## Mus musculus Emc8 (ER membrane protein complex subunit 8) (entries 1 to 168 of 337)

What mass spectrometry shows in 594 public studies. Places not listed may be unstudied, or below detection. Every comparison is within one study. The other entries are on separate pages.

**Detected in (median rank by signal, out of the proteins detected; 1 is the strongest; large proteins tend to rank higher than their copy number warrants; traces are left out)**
liver-recruited macrophages: rank 590 of 4600 (1 study)
Purkinje cells: rank 560 of 2600 (1 study)
KP-1 cells: rank 670 of 3600 (1 study)
gonadal white adipose tissue: rank 370 of 1000 (1 study)
intestinal crypts: rank 780 of 4100 (1 study)
Neuro-2a cells: rank 1100 of 6900 (3 studies, 600 to 1200)
spermatogonia: rank 990 of 5900 (2 studies, 950 to 1000)
pancreas: rank 1100 of 7400 (2 studies, 260 to 2000)
spermatocytes: rank 1100 of 7000 (1 study)
small cell lung cancer cells: rank 1000 of 5700 (1 study)
retinal progenitor cells: rank 930 of 4700 (1 study)
J774A.1 cells: rank 1000 of 5900 (1 study)
pancreatic cancer cells: rank 1200 of 7100 (1 study)
gonadal white adipocytes: rank 1200 of 7600 (1 study)
hematopoietic progenitor cells: rank 1200 of 6600 (1 study)
KPK cells: rank 880 of 3700 (1 study)
MPC3 cells: rank 750 of 2500 (1 study)
pluripotent stem cells: rank 1300 of 7000 (1 study)
alveolar macrophages: rank 990 of 4000 (1 study)
GT1-7 cells: rank 960 of 3700 (1 study)
B16-F10 cells: rank 1400 of 7400 (1 study)
kidney medullary cells: rank 1000 of 4200 (1 study)
inhibitory forebrain neurons: rank 1000 of 3800 (1 study)
cortical cultures: rank 1100 of 4200 (1 study)
forebrain excitatory neurons: rank 1200 of 4700 (1 study)
oocytes: rank 1100 of 3700 (3 studies, 700 to 1600)
hepatoma cells: rank 1600 of 8600 (1 study)
embryonic stem cells: rank 1200 of 5000 (25 studies, middle half 930 to 1700)
MutuDC cells: rank 1400 of 6400 (1 study)
astrocytes: rank 1500 of 6800 (2 studies, 900 to 2000)
embryo head: rank 1500 of 7400 (1 study)
dorsal root ganglion: rank 1600 of 7900 (3 studies, 1000 to 1800)
colon epithelium (Mus musculus with Citrobacter rodentium): rank 1400 of 6300 (1 study)
gonadal adipose tissue: rank 1400 of 6400 (1 study)
cortical cultures (Mus musculus with Human alphaherpesvirus 1): rank 1200 of 4100 (1 study)
mIMCD-3 cells: rank 1300 of 5100 (2 studies, 680 to 2000)
neural stem cells: rank 1200 of 4000 (3 studies, 990 to 1200)
pancreatic cancer organoids: rank 1400 of 5100 (1 study)
adipose tissue: rank 1500 of 6500 (1 study)
B16 cells: rank 1400 of 5600 (1 study)
4-cell embryo: rank 1200 of 3600 (2 studies, 1100 to 1200)
cecal submucosal edema: rank 890 of 2100 (1 study)
cultured microglia: rank 1600 of 7000 (1 study)
embryo: rank 1400 of 5400 (2 studies, 660 to 2200)
iKras PDAC cells: rank 1400 of 5100 (1 study)
BV-2 cells: rank 1600 of 6200 (3 studies, 1300 to 1700)
cortical neurons: rank 1500 of 5500 (7 studies, 1300 to 3600)
epididymal white adipose tissue: rank 1500 of 5500 (4 studies, 1000 to 2200)
glomerulus: rank 1300 of 4200 (3 studies, 1000 to 2900)
splenic red pulp macrophages: rank 1700 of 6400 (1 study)
NCU10K cells: rank 1200 of 3600 (1 study)
MII oocytes: rank 1500 of 5200 (3 studies, 1100 to 2500)
ML-1 cells: rank 1700 of 7000 (1 study)
subcutaneous adipose tissue: rank 1700 of 6200 (2 studies, 1400 to 1900)
bone marrow-derived dendritic cells (Mus musculus with Murine coronavirus): rank 1100 of 2600 (1 study)
posterior presomitic mesoderm: rank 1800 of 7400 (1 study)
blastocyst: rank 1400 of 4300 (4 studies, 920 to 2100)
morula: rank 1400 of 4300 (2 studies)
Hoxb8 progenitor cells: rank 1500 of 4800 (1 study)
pancreatic epithelial cells: rank 1600 of 5400 (1 study)
γδT17 cells: rank 1700 of 6100 (1 study)
gastric epithelial cells: rank 1500 of 4400 (1 study)
bone marrow-derived macrophages: rank 1700 of 5600 (10 studies, middle half 1500 to 1900)
Pfa1 cells: rank 1400 of 4100 (1 study)
mixed forebrain culture: rank 1300 of 3300 (1 study)
8-cell embryo: rank 1400 of 3900 (2 studies)
neuroblastoma tumor: rank 2000 of 8200 (2 studies, 1500 to 2600)
hepatocytes: rank 1600 of 5300 (4 studies, 1000 to 2500)
embryonic cerebral cortex: rank 1800 of 6200 (2 studies, 1700 to 1900)
full-grown oocytes: rank 1100 of 2200 (1 study)
lung fibroblasts: rank 1900 of 7100 (1 study)
neural retina: rank 1800 of 6200 (2 studies, 1700 to 1900)
peritoneal macrophages: rank 1900 of 6800 (1 study)
skin: rank 1700 of 5500 (2 studies, 830 to 2600)
kidney glomerulus: rank 2200 of 8800 (1 study)
MIN6 cells: rank 1700 of 5600 (2 studies, 840 to 2600)
CGR8 cells: rank 1800 of 6000 (1 study)
colon epithelial cells: rank 1600 of 4700 (5 studies, 1400 to 2000)
visceral adipose tissue: rank 1800 of 6300 (2 studies, 1700 to 2000)
type II pneumocytes: rank 940 of 1600 (1 study)
NSC-34 cells: rank 1900 of 6300 (1 study)
kidney tubules: rank 1800 of 6100 (2 studies, 1700 to 1900)
cortical thymic epithelial cells: rank 1300 of 2900 (1 study)
mammary tumor cells: rank 1200 of 2700 (1 study)
activated splenocytes: rank 1700 of 5000 (1 study)
primary myoblasts: rank 1700 of 5000 (2 studies, 1400 to 2000)
anterior presomitic mesoderm: rank 2000 of 7500 (1 study)
Hepa 1-6 cells: rank 1800 of 6100 (2 studies, 1700 to 2000)
BMA3.1A7 cells: rank 1800 of 5500 (1 study)
muscle satellite cells: rank 1200 of 2700 (1 study)
primary hepatocytes: rank 1700 of 4900 (2 studies, 1100 to 2200)
suprachiasmatic nucleus: rank 920 of 1500 (1 study)
Ba/F3 cells: rank 1700 of 4900 (3 studies, 1500 to 1900)
Y1 cells: rank 1400 of 3400 (1 study)
fetal liver HSPCs: rank 1500 of 3800 (1 study)
brown adipose tissue: rank 1600 of 4700 (8 studies, middle half 1400 to 2000)
Pfa1 embryonic fibroblasts: rank 1300 of 2800 (1 study)
spinal cord stem cell cultures: rank 1700 of 4900 (1 study)
intestinal epithelial cells: rank 2100 of 7300 (1 study)
fibroblasts: rank 2000 of 6400 (2 studies, 1900 to 2000)
cerebellum: rank 1800 of 5500 (7 studies, 1200 to 2000)
bone marrow-derived dendritic cells: rank 1300 of 2900 (2 studies, 1000 to 1600)
thymus: rank 2200 of 7800 (3 studies, 1600 to 3800)
liver sinusoidal endothelial cells: rank 2000 of 6500 (1 study)
somites: rank 2100 of 7500 (1 study)
cortical astrocytes: rank 2000 of 6500 (1 study)
late 2-cell embryo: rank 1800 of 5200 (2 studies, 1200 to 2400)
tenocytes: rank 2000 of 6200 (1 study)
renal proximal tubule cells: rank 1100 of 2000 (1 study)
CD8+ T cells: rank 2000 of 6700 (12 studies, middle half 1700 to 2600)
metaphase II oocytes: rank 1000 of 1600 (1 study)
macrophages: rank 1900 of 5500 (2 studies, 1500 to 2200)
embryonic fibroblasts: rank 1800 of 5000 (25 studies, middle half 1400 to 2000)
Hoxb8-derived macrophages: rank 1800 of 5100 (2 studies, 1400 to 2200)
Paneth cells: rank 1700 of 4600 (1 study)
primary neurons: rank 2400 of 9200 (1 study)
pericytes: rank 1800 of 5000 (1 study)
cortical GFP-negative cells: rank 1600 of 3900 (2 studies, 1100 to 2100)
1-cell embryo: rank 990 of 1500 (1 study)
brain endothelial cells: rank 1800 of 4900 (4 studies, 1200 to 3300)
hippocampal neurons: rank 2200 of 7300 (2 studies, 1300 to 3100)
late 1-cell embryo: rank 1900 of 5200 (2 studies, 1200 to 2500)
C2C12 myotubes: rank 1600 of 3800 (3 studies, 840 to 2100)
dentate gyrus: rank 1600 of 3800 (2 studies, 1300 to 1900)
2-cell embryo: rank 1100 of 1800 (2 studies, 950 to 1300)
intestinal organoids: rank 1900 of 5300 (2 studies, 1500 to 2300)
RAW264.7 cells: rank 1900 of 5300 (3 studies, 1100 to 2200)
ovary: rank 2200 of 6900 (2 studies, 2100 to 2200)
pulmonary artery smooth muscle cells: rank 1200 of 2200 (1 study)
AML cells: rank 2000 of 5600 (1 study)
sperm: rank 1700 of 4200 (3 studies, 1400 to 2200)
blood progenitor cells: rank 2400 of 8300 (1 study)
microglia: rank 2000 of 6000 (9 studies, middle half 1300 to 2100)
lens: rank 1500 of 3100 (2 studies, 990 to 1900)
head: rank 2000 of 5800 (1 study)
gastrocnemius muscle: rank 1700 of 4100 (3 studies, 800 to 2900)
immortalized bone marrow-derived macrophages: rank 1800 of 4800 (4 studies, 1100 to 1900)
Hoxb8-FL cells: rank 1400 of 2600 (1 study)
gastruloids: rank 1900 of 5000 (1 study)
LM3 cells: rank 2000 of 5800 (1 study)
retina: rank 1800 of 4400 (13 studies, middle half 1500 to 2100)
AML12 cells: rank 1700 of 4100 (3 studies, 1700 to 2300)
osteoclasts: rank 1600 of 3400 (1 study)
pre-B cells: rank 1500 of 3000 (2 studies, 1400 to 1500)
bEnd.3 cells: rank 2000 of 5300 (2 studies, 1900 to 2000)
neocortex: rank 2000 of 5100 (1 study)
NIH-3T3 cells: rank 2000 of 5300 (6 studies, 1800 to 3300)
cultured hippocampal neurons: rank 1800 of 4400 (1 study)
CD4+ T cells: rank 2300 of 7100 (7 studies, 1500 to 3100)
LLC cells: rank 2000 of 5500 (1 study)
Paneth cells (Mus musculus with Salmonella enterica): rank 1900 of 4600 (1 study)
bone marrow monocytes: rank 1800 of 4100 (1 study)
IMG microglial cells: rank 2400 of 7700 (2 studies, 2200 to 2700)
paw skin: rank 2300 of 6900 (2 studies)
thoracic aorta: rank 2500 of 7900 (1 study)
testis: rank 2400 of 7200 (5 studies, 1900 to 3400)
cardiac outflow tract: rank 2200 of 6200 (1 study)
RAW264.7 cells (Mus musculus with Streptococcus suis): rank 1500 of 2800 (1 study)
subcutaneous white adipose tissue: rank 2200 of 6100 (3 studies, 1700 to 2500)
hippocampal CA pyramidal cell layer: rank 1700 of 3800 (1 study)
granulosa cells: rank 1600 of 3200 (1 study)
MH22a cells: rank 2300 of 6300 (1 study)
N9 microglia: rank 2300 of 6300 (1 study)
cerebral microvessels: rank 1400 of 2300 (1 study)
muscle: rank 1700 of 3500 (1 study)
alveolar type 2 cells: rank 1800 of 3700 (1 study)
skin fibroblasts: rank 2100 of 5400 (1 study)
spinal cord macrophages: rank 2700 of 8400 (1 study)